**tsf (Elongation factor Ts), Flavobacterium johnsoniae**

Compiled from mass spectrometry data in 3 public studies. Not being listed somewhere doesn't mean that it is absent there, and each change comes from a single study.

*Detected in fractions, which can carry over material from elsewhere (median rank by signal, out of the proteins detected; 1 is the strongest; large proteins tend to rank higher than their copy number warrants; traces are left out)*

• cultured cells, soluble fraction  #65 of 2400 (1 study)
• cultured cells, culture medium  #110 of 1200 (1 study)
• cultured cells, membranes  #210 of 1700 (2 studies, 110 to 310)
• cultured cells, outer membrane  #280 of 1800 (1 study)